# DDO, D-aspartate oxidase in Homo sapiens

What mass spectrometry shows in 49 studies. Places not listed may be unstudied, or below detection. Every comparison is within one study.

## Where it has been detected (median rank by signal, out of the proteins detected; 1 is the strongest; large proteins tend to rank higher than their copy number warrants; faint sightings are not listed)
- left ventricle myocardium — no. 1600 of 2800 (1 study)
- kidney tubules — no. 2200 of 5000 (1 study)
- hepatocytes — no. 2300 of 4800 (4 studies, 1800 to 2800)
- kidney — no. 2900 of 6400 (1 study)
- primary hepatocytes — no. 2700 of 5400 (2 studies, 2300 to 3000)
- jejunal mucosa — no. 3100 of 6400 (1 study)
- jejunal enterocytes — no. 3100 of 6200 (1 study)
- liver — no. 2900 of 5100 (9 studies, middle half 2700 to 3000)
- thoracic aorta — no. 3600 of 6800 (1 study)
- heart — no. 2800 of 4200 (1 study)
- interventricular septum — no. 3400 of 5400 (1 study)
- valve interstitial cells — no. 4100 of 7600 (1 study)
- kidney cortex — no. 3900 of 6200 (1 study)
- kidney tubulointerstitium — no. 4100 of 6800 (1 study)
- mobilized peripheral blood CD34+ cells — no. 4800 of 8300 (1 study)
- TT cells — no. 5200 of 8100 (1 study)
- HepG2 cells — no. 5300 of 8200 (9 studies, middle half 5200 to 5400)
- LP-1 cells — no. 5400 of 8100 (1 study)
- MD55A3 cells — no. 5300 of 7700 (1 study)
- mammary xenograft tumor (Homo sapiens with Mus musculus) — no. 5600 of 8300 (1 study)

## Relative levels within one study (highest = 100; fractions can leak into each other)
- T47D cells 100, BT-20 cells 84, MDA-MB-157 cells 82, HCC1419 cells 45, down to CAL-51 cells 31
- NALM-16 cells 100, P30-OHKUBO cells 73, Kasumi-10 cells 60, NALL-1 cells 57, down to Jurkat cells 6

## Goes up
- YRDC knockdown vs control knockdown, both in high threonine medium, in human GSC456 glioblastoma stem cells: 1.9x (n=4)
- day 60 vs day 5 of maturation, cTnC D65A mutant, in human iPSC-derived cardiomyocytes: quantified only in D65A day 60 flat (n=3)
- LNCaP prostate cancer cells vs benign RWPE-1 cells, both in MEM, in human LNCaP prostate cancer cells vs human RWPE-1 benign prostate epithelial cells: quantified only in LNCaP (n=3)
- IFN-γ (24 h) vs no IFN-γ, both with negative control siRNA, in human NCI-H1944 lung adenocarcinoma cells: 1.3x (n=3)
- IFN-γ (48 h) vs no IFN-γ, both with negative control siRNA, in human NCI-H1944 lung adenocarcinoma cells: 1.4x (n=3)
- IFN-γ (48 h) vs no IFN-γ, both with PTP4A1 siRNA, in human NCI-H1944 lung adenocarcinoma cells: 1.4x (n=3)
- RMC-7977 (168 h) vs DMSO, in human PANC-1 pancreatic cancer cells: quantified only in RASi 168 h (n=3)
- rosiglitazone vs DMSO (4 days), in in vitro differentiated human SGBS adipocytes: 2.4x (n=4)
- rosiglitazone vs DMSO (8 days), in in vitro differentiated human SGBS adipocytes: 2.2x (n=3)
- 10 µM TBBPS vs DMSO (8 days), in in vitro differentiated human SGBS adipocytes: 1.8x (n=4)
- 10 µM TCBPS vs DMSO (8 days), in in vitro differentiated human SGBS adipocytes: 1.8x (n=4)
- temozolomide for 6 days vs untreated, in human U251 glioblastoma cells under continuous temozolomide treatment: quantified only in Day 6 (n=5)

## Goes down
- 5 µM FRB56 vs untreated, in patient-derived GNS166 glioma stem cells cultured as adherent neural stem cell cultures: 1.6x (n=4)
- lymphocyte-rich hepatocellular carcinoma vs adjacent normal tissue, in formalin-fixed paraffin-embedded liver tissue from patients with hepatocellular carcinoma: 2.4x (n=13)